== BT_2032 (SusC homolog) in Bacteroides thetaiotaomicron ==

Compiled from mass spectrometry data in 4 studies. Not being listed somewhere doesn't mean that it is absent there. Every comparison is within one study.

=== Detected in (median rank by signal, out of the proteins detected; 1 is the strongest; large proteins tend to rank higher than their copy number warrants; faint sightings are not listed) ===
  cultured cells	rank 780 of 1900 (2 studies, 560 to 1000)
  cultured cells (Bacteroides thetaiotaomicron with Agathobacter rectalis)	rank 1200 of 2000 (1 study)

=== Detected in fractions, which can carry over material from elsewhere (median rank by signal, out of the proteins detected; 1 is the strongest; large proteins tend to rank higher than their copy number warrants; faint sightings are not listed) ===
  cultured cells, membranes	rank 570 of 3200 (1 study)

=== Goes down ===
  bamH deletion vs wild type [total membrane fraction of Bacteroides thetaiotaomicron VPI-5482 cultured anaerobically in rich medium]: 2.9-fold (n=3)
  rokA (glucokinase) deletion vs wild type [whole cells of Bacteroides thetaiotaomicron VPI-5482]: quantified only in wild type (n=5)